Ltb4r Leukotriene B4 receptor 1, Mus musculus [O88855]

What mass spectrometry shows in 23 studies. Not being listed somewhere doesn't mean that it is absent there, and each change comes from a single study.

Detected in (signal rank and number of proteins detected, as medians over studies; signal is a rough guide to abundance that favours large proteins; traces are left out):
bone marrow neutrophils | no. 850 of 4000 (3 studies, 760 to 1700)
pelvis | no. 1300 of 6100 (1 study)
Hoxb8-derived neutrophils | no. 1200 of 3900 (1 study)
γδT17 cells | no. 1500 of 6100 (1 study)
femur | no. 1600 of 6200 (1 study)
forearm bone | no. 1800 of 6400 (1 study)
lung neutrophils | no. 1500 of 4000 (2 studies, 1200 to 1800)
calvaria | no. 1700 of 4600 (1 study)
synovial fluid cells | no. 1500 of 3100 (1 study)
bone marrow inflammatory monocytes | no. 2600 of 6700 (1 study)
blood myeloid cells | no. 2700 of 6000 (1 study)
cytotoxic T cells | no. 3100 of 6700 (4 studies, 3000 to 4100)
bone marrow | no. 3400 of 7600 (2 studies, 3100 to 3700)
Th2 cells | no. 4400 of 7100 (1 study)
spinal cord macrophages | no. 4800 of 8400 (1 study)

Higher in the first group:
day 4 neutrophils vs day 0 progenitors, control cells [neutrophils differentiated from mouse Hoxb8 cells for 4 days vs mouse Hoxb8 cell-derived progenitors, before differentiation]: quantified only in d4 control (n=3)
activin A vs control [in vitro differentiated Th17 cells from mouse]: 1.6x (n=6)

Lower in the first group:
GATA-2 -77 enhancer mutant vs wild type [FACS-sorted blood progenitor cells from mice]: 4.5x (n=3)
Compound 27 Elovl1 inhibitor (7 days) vs vehicle [membrane fraction of bone marrow cells from INR leukemic mice co-cultured with bone marrow endothelial cells]: 2x (n=3)
Candida albicans infection (5 days) vs PBS injection [flow-sorted bone marrow neutrophils of adult mice]: 1.6x (n=3)
Usp30 knockout vs wild type, IL-2 maintained [in vitro activated cytotoxic T lymphocytes from mouse, maintained in IL-2]: 1.5x (n=4)
Usp30 knockout vs wild type, both restimulated with anti-CD3 for 4.5 h [in vitro activated cytotoxic T lymphocytes from mouse, maintained in IL-2]: 1.6x (n=4)
Usp30 knockout vs wild type, both restimulated with anti-CD3 for 4.5 h plus cycloheximide [in vitro activated cytotoxic T lymphocytes from mouse, maintained in IL-2]: 1.7x (n=4)

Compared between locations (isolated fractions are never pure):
TIS vs parental cell lysate [Mus musculus T-cell blasts]: 22x higher (n=3)
exosomes vs parental cell lysate [Mus musculus T-cell blasts]: 38x higher (n=3)
TIS vs parental cell lysate [Mus musculus T-cell blasts]: 35x higher (n=3)
exosomes vs parental cell lysate [Mus musculus T-cell blasts]: 21x higher (n=3)

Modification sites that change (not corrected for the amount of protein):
T320 phosphorylation (O88855): quizartinib (24 h) vs untreated [mouse Ba/F3 cells expressing FLT3-ITD with the insertion in the juxtamembrane domain]: 2x higher (n=4)